== LHCB5 – Chlorophyll a-b binding protein CP26, chloroplastic in Arabidopsis thaliana ==

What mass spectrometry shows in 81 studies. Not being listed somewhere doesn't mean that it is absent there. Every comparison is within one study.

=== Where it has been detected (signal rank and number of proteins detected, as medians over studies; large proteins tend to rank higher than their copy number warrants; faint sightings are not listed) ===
- whole plant; rank 15 of 4600 (5 studies, 7 to 630)
- rosette; rank 18 of 2700 (4 studies, 5 to 33)
- leaf; rank 20 of 2300 (16 studies, middle half 9 to 61)
- shoot; rank 32 of 4100 (6 studies, 7 to 170)
- seedling (Arabidopsis thaliana with Actinacidiphila cocklensis); rank 27 of 2400 (1 study)
- seedling; rank 39 of 3800 (19 studies, middle half 23 to 120)
- seedling (Arabidopsis thaliana with Actinacidiphila bryophytorum); rank 33 of 2400 (1 study)
- leaf epidermis (Arabidopsis thaliana with Fusarium graminearum); rank 48 of 3600 (1 study)
- leaf epidermis; rank 74 of 3700 (1 study)
- dry seed; rank 500 of 2800 (1 study)
- phyllosphere (Methylobacterium extorquens with Arabidopsis thaliana); rank 600 of 2200 (1 study)
- cell suspension culture; rank 970 of 4800 (1 study)
- seed; rank 1300 of 7800 (1 study)
- mature pollen; rank 1100 of 3700 (1 study)
- embryo; rank 930 of 1900 (1 study)
- root; rank 2600 of 4800 (5 studies, 100 to 5500)

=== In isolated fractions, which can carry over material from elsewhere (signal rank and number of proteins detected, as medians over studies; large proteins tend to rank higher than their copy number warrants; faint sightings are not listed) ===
- shoot, thylakoids; rank 7 of 2600 (1 study)
- chloroplasts; rank 12 of 2000 (2 studies, 9 to 14)
- thylakoid, grana; rank 5 of 240 (1 study)
- leaf, chloroplasts; rank 13 of 1400 (1 study)
- leaf, thylakoid membranes; rank 12 of 1100 (3 studies, 6 to 24)
- leaf, thylakoid BN-PAGE band 1; rank 10 of 460 (1 study)
- leaf, cell wall; rank 30 of 2300 (1 study)
- leaf, thylakoid BN-PAGE band 2; rank 15 of 440 (1 study)
- leaf, thylakoid BN-PAGE band 3; rank 20 of 380 (1 study)
- thylakoid, stroma lamellae; rank 21 of 410 (1 study)
- inflorescence, nuclei-enriched extract; rank 63 of 3200 (1 study)
- leaf, membranes; rank 68 of 2000 (2 studies, 3 to 130)
- leaf, lipid droplets; rank 22 of 140 (1 study)
- root, plasma membrane; rank 140 of 4800 (1 study)
- leaf, soluble fraction; rank 110 of 2000 (2 studies, 18 to 200)
- leaf nuclei, nuclear extract; rank 100 of 1600 (1 study)
- leaf, Golgi apparatus; rank 72 of 730 (1 study)
- hypocotyl, membranes; rank 160 of 910 (1 study)
- seed, polysomes; rank 1400 of 5300 (1 study)
- seed, monosomes; rank 1600 of 6300 (1 study)

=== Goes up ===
- dry seeds of Arabidopsis thaliana | YFP-AFP2 overexpression vs Col-0 wild type | 3.6× (n=3)
- endogenous peptides extracted from leaves of 6-week-old Arabidopsis thaliana plants | top1top2 double knockout vs wild type Col-0 | 1.9× (n=3)
- leaves of hydroponically grown Arabidopsis thaliana Col-0 wild-type plants | cold (5 °C, 7 days) at low light vs 20 °C at standard light, both with dexamethasone | 2.2×
- whole seedlings of Arabidopsis thaliana Col-0 grown 3 days in the dark | 8 h white light vs 0 h (etiolated) | 4.9× (n=3)
- whole seedlings of Arabidopsis thaliana Col-0 grown 3 days in the dark | 12 h white light vs 0 h (etiolated) | 7.7× (n=3)
- whole seedlings of Arabidopsis thaliana Col-0 grown 3 days in the dark | 24 h white light vs 0 h (etiolated) | 38× (n=3)
- whole seedlings of Arabidopsis thaliana Col-0 grown 3 days in the dark | 48 h white light vs 0 h (etiolated) | 73× (n=3); this study has 2 more such comparisons
- Arabidopsis thaliana cell suspension cultures | light-grown vs dark-grown | 6.5× (n=4)

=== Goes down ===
- rosette leaves of hydroponically grown Arabidopsis thaliana Col-0 plants | iron deficiency vs control | 1.7× (n=4)
- rosette leaves of hydroponically grown Arabidopsis thaliana Col-0 plants | simultaneous copper and iron deficiency vs control | 1.8× (n=4)
- leaves of Arabidopsis thaliana plants | hypk-1 mutant vs wild type | 1.6× (n=3)
- rosette leaves of 7-week-old Arabidopsis thaliana Col-0 plants grown in short days | gnat7 knockout vs wild type | 1.5× (n=4)
- seeds of Arabidopsis thaliana accession Cvi-0 vs seeds of Arabidopsis thaliana accession Col-0 | Cvi-0 vs Col-0, imbibed seeds, polysomal fraction | 4.5× (n=3)
- seedlings of Arabidopsis thaliana Col-0 | clpc1 mutant vs wild type | 1.5× (n=3)
- seedlings of Arabidopsis thaliana Col-0 | gun1-101 clpc1 double mutant (20 days) vs wild type (11 days) | 2.8× (n=3)
- 3-day-old Arabidopsis thaliana seedlings | bpg2 mutant with heterozygous uS10c deletion vs wild type | 4.4× (n=3)
- seedlings of Arabidopsis thaliana Col-0 | 150 mM NaCl for 2 days vs untreated, in Col-0 | 1.9× (n=3)
- rof1 rof2 double mutant Arabidopsis thaliana seedlings vs wild-type Arabidopsis thaliana seedlings | rof1 rof2 double mutant vs wild type, both at 22 °C | 2.4× (n=3)
- 6-day-old Arabidopsis thaliana Col-0 seedlings | lincomycin vs untreated, in Col-0 | 59× (n=3)
- 6-day-old Arabidopsis thaliana gun1-102 mutant seedlings | lincomycin vs untreated, in gun1-102 mutant | 42× (n=3)
- whole Arabidopsis thaliana plants | var1-1 mutant vs wild type, under cold stress at 12 °C | 24× (n=3)
- shoots of 14-day-old Arabidopsis thaliana seedlings grown on MS Gelzan plates | proUBQ10::sfGFP-MfnG (OMY-producing) vs wild type | 1.6× (n=3)
- Arabidopsis thaliana Col-0 plants | nitrogen starvation vs control with nitrogen | 3.1× (n=4)
- Arabidopsis thaliana plants | carbon starvation vs control with carbon, in atg5 knockout | 2.5× (n=4)
- Arabidopsis thaliana plants | nitrogen starvation vs control with nitrogen, in atg5 knockout | 2× (n=4)
- Arabidopsis thaliana plants | carbon starvation vs control with carbon, in atg7 knockout | 2.8× (n=4); this study has 3 more such comparisons

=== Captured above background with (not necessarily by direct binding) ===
- anti-GFP immunoprecipitates from nuclei of inflorescence meristems of Arabidopsis thaliana 35S:AP1-GR ap1 cal plants | FUL-GFP pull-down vs control anti-GFP IP without FUL-GFP | quantified only in IM FUL-GFP IP (n=2)
- GFP-trap pull-downs from rosette leaves of Arabidopsis thaliana 6 h after Pf0-1 avrRps4 infiltration | YFP-PAD4 pull-down vs YFP alone | 2.1× (n=4)
- GFP-trap pull-downs from rosette leaves of Arabidopsis thaliana 6 h after Pf0-1 avrRps4 infiltration | SAG101-YFP pull-down vs YFP alone | 2.1× (n=4)
- anti-GFP immunoprecipitates from nuclei of stage 12-16 pistils of Arabidopsis thaliana | FUL-GFP pull-down vs control anti-GFP IP without FUL-GFP | quantified only in Pistil FUL-GFP IP (n=3)
- anti-GFP pull-downs from 7-day-old Arabidopsis thaliana seedlings expressing AP-3β-GFP vs anti-GFP pull-downs from 7-day-old Arabidopsis thaliana seedlings expressing GFP | AP-3β-GFP pull-down vs GFP alone | quantified only in AP-3β-GFP (n=2)
- anti-GFP pull-downs from three-week-old Arabidopsis thaliana plants | SWP73A-YFP pull-down vs YFP-only control | 2.2× (n=6)

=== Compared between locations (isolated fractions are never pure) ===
- Arabidopsis thaliana | purified trichomes vs trichome-depleted leaf | 36× lower (n=4)